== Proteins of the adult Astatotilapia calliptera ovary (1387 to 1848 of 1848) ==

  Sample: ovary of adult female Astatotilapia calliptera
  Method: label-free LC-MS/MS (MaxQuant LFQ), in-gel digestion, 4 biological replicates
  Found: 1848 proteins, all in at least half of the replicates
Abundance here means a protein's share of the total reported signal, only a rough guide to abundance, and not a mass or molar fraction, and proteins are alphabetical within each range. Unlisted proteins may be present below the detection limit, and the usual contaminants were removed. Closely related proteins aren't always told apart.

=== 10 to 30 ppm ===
Id,Description
acot13,acyl-CoA thioesterase 13
acp2,"acid phosphatase 2, lysosomal"
adka,adenosine kinase a
ago4,protein argonaute-4
agt,angiotensinogen
ak1,adenylate kinase 1
akap12b,A kinase (PRKA) anchor prote
ALDH6A1,methylmalonate-semialdehyde de
alpl,"alkaline phosphatase, biomineraliz"
anxa11a,annexin A11-like
ap1g1,adaptor related protein comple
AP2A2,AP-2 complex subunit alpha-2
arf5,ADP-ribosylation factor 5-like
arhgef1b,Rho guanine nucleotide exch
arih2,ariadne RBR E3 ubiquitin prote
arl3b,ADP-ribosylation factor-like pro
arpin,actin related protein 2/3 comple
atp5l,"ATP synthase, H+ transporting,"
atp5mf,ATP synthase membrane subunit
atp6ap1a,ATPase H+ transporting acces
atp6ap1b,V-type proton ATPase subunit
atp6v1h,ATPase H+ transporting V1 s
bcam,basal cell adhesion molecule (
bin2b,bridging integrator 2-like
bri3bp,BRI3 binding protein
btf3l4,transcription factor BTF3 homol
c1qc,complement C1q subcomponent sub
c1qtnf5,C1q and TNF related 5
c8g,complement C8 gamma chain
cab39,calcium binding protein 39
cacybp,calcyclin binding protein
cad,CAD protein-like
carhsp1,calcium regulated heat stabl
casp3a,caspase-3-like
CASP6,caspase-6-like
ccdc6a,coiled-coil domain containing
cd63,CD63 molecule
CDH2,cadherin 2
cdk5,cyclin dependent kinase 5
chmp3,charged multivesicular body p
clgn,calnexin-like
cnbpa,"CCHC-type zinc finger, nucleic"
cops7a,COP9 signalosome subunit 7A
coro1a,coronin-1A-like
coro7,mitochondrial import inner memb
COX5B,cytochrome c oxidase subunit 5
cox6b1,cytochrome c oxidase subunit 6
cpped1,calcineurin like phosphoester
cpt2,carnitine palmitoyltransferase
cratb,carnitine O-acetyltransferase
crip2,cysteine-rich protein 2-like
crkl,"CRK like proto-oncogene, adapto"
ctbp1,C-terminal-binding protein 1-l
ctps1a,CTP synthase 1
cul1b,cullin 1
cxadr,CXADR Ig-like cell adhesion mol
cyb5r2,NADH-cytochrome b5 reductase 2-l
dad1,defender against cell death 1
dbi,acyl-CoA-binding protein-like
dctn1a,dynactin subunit 1-like
dctn3,dynactin subunit 3
dcxr,dicarbonyl and L-xylulose reduct
DDAH1,dimethylarginine dimethylamino
ddah2,"N(G),N(G)-dimethylarginine dim"
ddhd2,DDHD domain containing 2
ddi2,DNA damage inducible 1 homolog 2
DDX39A,ATP-dependent RNA helicase DD
decr1,"2,4-dienoyl-CoA reductase 1"
denr,density-regulated protein
desmb,desmin
dglucy,D-glutamate cyclase
dnajc5ab,"DnaJ (Hsp40) homolog, subfamily"
dtd1,D-aminoacyl-tRNA deacylase 1
eftud2,elongation factor Tu GTP bindin
eif4bb,eukaryotic translation initia
eif4g1a,eukaryotic translation init
emc1,ER membrane protein complex sub
EML4,EMAP like 4
ENSACLP00000000993.1,GTPase IMAP family member 4-like
ENSACLP00000001597.1,
ENSACLP00000002089.1,treacle protein-like
ENSACLP00000003058.1,
ENSACLP00000004398.1,olfactomedin-4-like
ENSACLP00000004904.1,probable ATP-dependent RNA helicase ddx6
ENSACLP00000005455.1,high mobility group protein B2-like
ENSACLP00000005770.1,dehydrogenase/reductase SDR family member 11-lik
ENSACLP00000006116.1,ADP-ribosylation factor 1-like
ENSACLP00000006459.1,tryptase-2-like
ENSACLP00000006663.1,lysozyme C-like
ENSACLP00000007982.1,prolyl endopeptidase-like
ENSACLP00000008779.1,N-myc and STAT interactor
ENSACLP00000009145.1,protein phosphatase 2 catalytic subunit beta
ENSACLP00000009496.1,mucosal pentraxin-like
ENSACLP00000009967.1,carbonic anhydrase 4-like
ENSACLP00000010207.1,
ENSACLP00000011856.1,ras-related C3 botulinum toxin substrate 2
ENSACLP00000012783.1,
ENSACLP00000013463.1,pancreatic alpha-amylase-like
ENSACLP00000015200.1,elongin-B-like
ENSACLP00000016351.1,
ENSACLP00000017771.1,tubulin alpha-1C chain-like
ENSACLP00000018469.1,prostaglandin reductase 1-like
ENSACLP00000019377.1,dihydrolipoyllysine-residue succinyltransferase co
ENSACLP00000026996.1,
ENSACLP00000028362.1,cytochrome c oxidase subunit 5Ab
ENSACLP00000029092.1,
ENSACLP00000030544.1,
ENSACLP00000030683.1,thy-1 membrane glycoprotein-like
ENSACLP00000031723.1,
ENSACLP00000032606.1,hydroxyacyl-CoA dehydrogenase
ENSACLP00000033222.1,
ENSACLP00000035695.1,"glycine cleavage system H protein, mitochondrial"
ENSACLP00000036408.1,
ENSACLP00000036506.1,protein kinase C delta
ENSACLP00000039154.1,emerin
ENSACLP00000039897.1,cystatin-B-like
ENSACLP00000041226.1,
eps15,epidermal growth factor receptor
erap1b,endoplasmic reticulum aminope
erap2,endoplasmic reticulum aminopep
etf1a,eukaryotic translation terminat
ethe1,"persulfide dioxygenase ETHE1,"
faf2,Fas associated factor family mem
fam136a,family with sequence similar
fkbp10b,peptidyl-prolyl cis-trans is
flot2b,flotillin-2
fntb,protein farnesyltransferase sub
ftr82,tripartite motif-containing prote
gabarapb,GABA type A receptor-associa
gamt,guanidinoacetate N-methyltransf
GCA,grancalcin-like
GCDH,glutaryl-CoA dehydrogenase
gcn1,GCN1 activator of EIF2AK4
glb1,galactosidase beta 1
glb1l,beta-galactosidase-like
gm2a,GM2 ganglioside activator
gnb4b,G protein subunit beta 4
gnsa,glucosamine (N-acetyl)-6-sulfat
gorasp2,Golgi reassembly-stacking p
gpnmb,glycoprotein nmb
gpx4b,glutathione peroxidase 4b
grb2a,growth factor receptor bound p
gtf3ab,general transcription factor
haao,"3-hydroxyanthranilate 3,4-dioxyge"
hdhd2,haloacid dehalogenase like hydr
hgs,hepatocyte growth factor-regulat
htatip2,HIV-1 Tat interactive protein
hyal1,hyaluronidase-1-like
idh3g,isocitrate dehydrogenase (NAD
ifi35,interferon induced protein 35
igsf3,immunoglobulin superfamily me
ilf3b,interleukin enhancer binding fa
ist1,IST1 factor associated with ESC
jpt2,Jupiter microtubule associated h
kctd12b,potassium channel tetrameris
kyat1,kynurenine aminotransferase 1
lamtor1,late endosomal/lysosomal ada
lamtor5,late endosomal/lysosomal ad
lars1b,leucyl-tRNA synthetase 1
lpl,lipoprotein lipase
lsm7,"LSM7 homolog, U6 small nuclear RNA"
man2c1,mannosidase alpha class 2C me
map1b,microtubule associated protein
marcksl1a,MARCKS-related protein-like
mat2b,methionine adenosyltransferase
mblac1,metallo-beta-lactamase domain co
mgst3b,microsomal glutathione S-transf
mospd2,motile sperm domain containi
mov10b.1,putative helicase mov-10-B
mpi,mannose phosphate isomerase
mrc1b,macrophage mannose receptor 1-
mtch2,mitochondrial carrier 2
mtx3,metaxin 3
myo1ca,"myosin Ic, paralog a"
myom2a,myomesin 2a
naalad2,folate hydrolase 1B
naxd,NAD(P)HX dehydratase
ndufa10,NADH:ubiquinone oxidoreductase
ndufa2,NADH:ubiquinone oxidoreductas
ndufab1b,NADH:ubiquinone oxidoreduct
ndufb3,NADH:ubiquinone oxidoreducta
ndufs3,NADH:ubiquinone oxidoreductase c
ndufs6,NADH:ubiquinone oxidoreductas
nit1,nitrilase 1
nmt1a,N-myristoyltransferase 1
nrbp1,nuclear receptor-binding prote
optn,optineurin
ovca2,OVCA2 serine hydrolase domain
pak2a,serine/threonine-protein kina
palm1b,paralemmin-1-like
PCYOX1L,prenylcysteine oxidase 1 lik
pdcd10b,programmed cell death protei
pdlim5b,PDZ and LIM domain protein 5
pea15,proliferation and apoptosis ad
pfdn2,prefoldin subunit 2
pgp,phosphoglycolate phosphatase
pip4k2aa,phosphatidylinositol-5-phosp
pip4k2ca,phosphatidylinositol-5-phosph
plpbp,pyridoxal phosphate binding p
PLPP2,phospholipid phosphatase 2
ppih,peptidylprolyl isomerase H
ppp2r2ab,serine/threonine-protein ph
proza,venom prothrombin activator po
ptprn2,protein tyrosine phosphatase
ptrhd1,peptidyl-tRNA hydrolase domai
rab32a,"RAB32, member RAS oncogene fam"
rabggta,Rab geranylgeranyltransferase
rabggtb,Rab geranylgeranyltransferase
ralaa,ras-related protein Ral-A
ranbp3b,RAN binding protein 3
rbb4l,histone-binding protein RBBP7
rbks,ribokinase
rbp5,retinol-binding protein 1-like
rcn3,reticulocalbin 3
rheb,"Ras homolog, mTORC1 binding"
rhogb,rho-related GTP-binding prote
rhogc,"ras homolog gene family, member"
rnaset2,ribonuclease T2-like
samm50l,SAMM50 sorting and assembly m
sbds,SBDS ribosome maturation factor
sdr16c5a,short chain dehydrogenase/
sec31b,protein transport protein Sec3
sf3b1,splicing factor 3b subunit 1
sgta,small glutamine rich tetratric
si:ch211-160o17.2,inositol polyphosp
si:dkey-28b4.8,sarcoplasmic/endoplas
siae,sialic acid acetylesterase
slc6a14,solute carrier family 6 memb
slc9a3r1b,Na(+)/H(+) exchange regula
snrpg,small nuclear ribonucleoprote
snx3,sorting nexin 3
sorbs1,sorbin and SH3 domain containin
srsf2b,serine/arginine-rich splicing fa
srsf5b,serine/arginine-rich splicin
srsf9,serine and arginine rich splic
STRN,striatin
stxbp2,syntaxin-binding protein 2-li
sub1b,SUB1 regulator of transcription b
suclg2,succinate-CoA ligase GDP-form
tfr1a,transferrin receptor protein 1
tgfbr3,transforming growth factor b
tln2b,talin 2b
tmem11,transmembrane protein 11
TMEM43,transmembrane protein 43
TMX3,thioredoxin related transmembran
TP53I3,tumor protein p53 inducible
trap1,TNF receptor associated protein
tufm,Tu translation elongation factor
UBQLN4,ubiquilin 4
uchl5,ubiquitin C-terminal hydrolase
UFC1,ubiquitin-fold modifier conjugat
ufm1,ubiquitin fold modifier 1
uqcrc2b,cytochrome b-c1 complex subu
usp10,ubiquitin specific peptidase 1
VAPB,vesicle-associated membrane pr
vps26b,"VPS26, retromer complex compo"
vps28,VPS28 subunit of ESCRT-I
wdfy1,WD repeat and FYVE domain con
xrcc5,X-ray repair cross complement
xrcc6,X-ray repair cross complementi
ywhag1,14-3-3 protein gamma-1
zpr1,ZPR1 zinc finger

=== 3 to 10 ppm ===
Gene,Protein name
abracl,ABRA C-terminal like
acadsb,acyl-CoA dehydrogenase short/
acbd3,acyl-CoA binding domain containi
acot9.2,acyl-CoA thioesterase 9
acsl3b,long-chain-fatty-acid--CoA li
actl6a,actin like 6A
add3a,gamma-adducin-like
adgb,androglobin
adsl,adenylosuccinate lyase
agrn,agrin
appl2,"adaptor protein, phosphotyrosi"
arih1,ariadne RBR E3 ubiquitin prote
arl1,ADP ribosylation factor like G
arl8bb,ADP-ribosylation factor-like
atp6v0a1a,V-type proton ATPase 116 kDa
atp6v1c1a,V-type proton ATPase subun
atp6v1e1a,ATPase H+ transporting V1 s
atp6v1f,ATPase H+ transporting V1 s
babam2,BRISC and BRCA1 A complex mem
bcap29,B cell receptor associated p
C4orf33,chromosome 6 C4orf33 homolog
cacna2d2a,calcium voltage-gated chan
capn1a,calpain-1 catalytic subunit-lik
cd276,CD276 molecule
cd2ap,CD2 associated protein
cdv3,carnitine deficiency-associated
cetp,cholesteryl ester transfer protei
chchd3a,coiled-coil-helix-coiled-coi
chl1b,cell adhesion molecule L1 like
CHMP4B,charged multivesicular body pr
CHORDC1,cysteine and histidine-rich
cisd2,CDGSH iron sulfur domain 2
cnot1,CCR4-NOT transcription complex
COPS6,COP9 signalosome subunit 6
cox5b2,cytochrome c oxidase subunit 5B
CPA1,carboxypeptidase A1-like
cptp,ceramide-1-phosphate transfer pro
crk,adapter molecule crk-like
cse1l,CSE1 chromosome segregation 1-l
csnk1a1,casein kinase 1 alpha 1
cyp27a7,"sterol 26-hydroxylase, mitoc"
dbn1,drebrin 1
dcps,"decapping enzyme, scavenger"
dhrs12,dehydrogenase/reductase 12
dhrs7b,dehydrogenase/reductase 7B
dhx15,DEAH-box helicase 15
DIAPH1,diaphanous related formin 1
dlg3,"discs, large homolog 3 (Drosoph"
dnah2,"dynein, axonemal, heavy chain 2"
echdc2,enoyl-CoA hydratase domain-cont
eea1,early endosome antigen 1
eif2a,eukaryotic translation initiation
EIF4E3,eukaryotic translation initia
ENSACLP00000009000.1,NADH:ubiquinone oxidoreductase subunit V3
ENSACLP00000010279.1,alpha-synuclein-like
ENSACLP00000011012.1,rho-related GTP-binding protein RhoA-D
ENSACLP00000012097.1,ubiquitin-like protein 4A
ENSACLP00000013069.1,CD74 molecule
ENSACLP00000014752.1,
ENSACLP00000019577.1,
ENSACLP00000020424.1,zona pellucida sperm-binding protein 3-like
ENSACLP00000030750.1,lipocalin-like
ENSACLP00000031188.1,
ENSACLP00000035533.1,chimerin 1
ephx1,"epoxide hydrolase 1, microsom"
exoc8,exocyst complex component 8
fam114a1,family with sequence similar
FBN1,fibrillin 1
fis1,"fission, mitochondrial 1"
fnbp1b,formin binding protein 1b
galk1,galactokinase 1
gba,glucosylceramidase beta
gbe1a,"1,4-alpha-glucan branching enzy"
gdap1l1,ganglioside induced differenti
ggps1,geranylgeranyl diphosphate synt
gna11a,guanine nucleotide-binding pro
gpx1a,glutathione peroxidase 1a
gspt1l,eukaryotic peptide chain rele
hcls1,src substrate cortactin-like
hnrnpa3,heterogeneous nuclear ribon
hnrnpk,heterogeneous nuclear ribonu
hnrnpub,heterogeneous nuclear ribon
hsd11b1la,hydroxysteroid 11-beta-de
hsdl1,hydroxysteroid dehydrogenase
hspa4l,heat shock protein family A (
ide,insulin-degrading enzyme-like
impdh2,inosine monophosphate dehydro
itga9,integrin subunit alpha 9
itpa,inosine triphosphatase
lancl1,LanC like 1
lman2lb,VIP36-like protein
lrp1ab,low density lipoprotein rece
lsm8,"LSM8 homolog, U6 small nuclear"
map2k1,mitogen-activated protein kin
mfge8b,lactadherin-like
MME,membrane metalloendopeptidase
mtx1a,metaxin-1-like
MYO1D,myosin ID
nap1l4a,nucleosome assembly protein 1
ndufa7,NADH:ubiquinone oxidoreductas
ndufb10,NADH:ubiquinone oxidoreductas
ndufs4,NADH:ubiquinone oxidoreducta
nid2a,nidogen 2
nif3l1,NGG1 interacting factor 3 lik
nmnat1,nicotinamide nucleotide aden
nolc1,nucleolar and coiled-body phos
nrd1b,nardilysin convertase
nudcd1,NudC domain containing 1
nup93,nucleoporin 93
ostf1,osteoclast stimulating factor
pak2b,p21 (RAC1) activated kinase 2
palm2akap2,palm2 and akap2 fusion
parvaa,alpha-parvin
pcyox1,prenylcysteine oxidase 1
pdcd4a,programmed cell death protein
pdhx,"pyruvate dehydrogenase complex,"
pelo,pelota mRNA surveillance and rib
perp,p53 apoptosis effector related
pfdn5,prefoldin subunit 5
pfdn6,prefoldin subunit 6
pgam2,phosphoglycerate mutase 2
pgam5,"PGAM family member 5, mitochondr"
phpt1,14 kDa phosphohistidine phospha
pla2g15,"phospholipase A2, group XV"
pld7,phospholipase D3-like
PLPP1,phospholipid phosphatase 1
plpp3,phospholipid phosphatase 3
plxdc2,plexin domain containing 2
plxna4,plexin A4
pmpcb,"peptidase, mitochondrial processi"
ppm1aa,"protein phosphatase, Mg2+/Mn"
ppm1ba,"protein phosphatase, Mg2+/Mn2"
ppm1f,"protein phosphatase, Mg2+/Mn2+ d"
ppm1g,"protein phosphatase, Mg2+/Mn2+"
ppp1r14aa,protein phosphatase 1 regula
psat1,phosphoserine aminotransferase
ptp4a2b,protein tyrosine phosphatase
ptprc,protein tyrosine phosphatase
purbb,transcriptional activator prot
rab35b,"RAB35, member RAS oncogene fami"
rab5b,"RAB5B, member RAS oncogene fam"
rangap1a,Ran GTPase activating protei
rbbp4,histone-binding protein RBBP4
rbm8a,RNA binding motif protein 8A
rcc1,regulator of chromosome condensat
renbp,renin binding protein
rpap3,RNA polymerase II associated
rpl21,ribosomal protein L21
rras,ras-related protein R-Ras-like
sarnp,SAP domain containing ribonucle
scfd1,sec1 family domain containing
scgn,secretagogin-like
scrn3,secernin 3
sdf2l1,stromal cell derived factor 2
sec23b,protein transport protein Sec23
sel1l,SEL1L adaptor subunit of ERAD E
serbp1b,plasminogen activator inhibi
sf1,splicing factor 1
sf3a1,splicing factor 3a subunit 1
sfxn3,sideroflexin-1-like
sh3kbp1,SH3 domain containing kinase
si:dkey-222f8.3,poly(U)-specific endo
si:dkey-40c11.2,si:dkey-40c11.2
si:dkey-76k16.6,glycine N-acyltransfer
si:dkeyp-104h9.5,si:dkeyp-104h9.5
sigmar1,sigma non-opioid intracellul
srsf7a,serine and arginine rich splici
stk3,serine/threonine kinase 3
stt3b,dolichyl-diphosphooligosaccharid
stx4,syntaxin-4-like
sucla2,succinate-CoA ligase ADP-formi
TBC1D13,TBC1 domain family member 13
tbcc,tubulin folding cofactor C
tfam,"transcription factor A, mitocho"
them6,protein THEM6-like
tnpo2,transportin-2-like
tollip,toll interacting protein
tomm70a,translocase of outer mitocho
tsg101a,tumor susceptibility 101
ube3a,ubiquitin-protein ligase E3A
umps,uridine monophosphate synthetas
uqcc2,ubiquinol-cytochrome-c reductas
VAMP3,vesicle associated membrane pr
vwa1,von Willebrand factor A domain-
WDR77,WD repeat domain 77
wipi2,"WD repeat domain, phosphoinosi"
ybx1,Y-box binding protein 1
ywhag2,14-3-3 protein gamma-B
zgc:110319,NFU1 iron-sulfur cluster
zgc:113054,uncharacterized LOC1130229
zgc:154075,uncharacterized LOC11301
zgc:158423,solute carrier family 3 me

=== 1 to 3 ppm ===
Id,Protein name
adss1,adenylosuccinate synthase 1
dhps,deoxyhypusine synthase
ENSACLP00000020263.1,
ngly1,N-glycanase 1
sf3b5,splicing factor 3b subunit 5
si:ch211-137a8.4,
srp14,signal recognition particle 14
stxbp6,syntaxin binding protein 6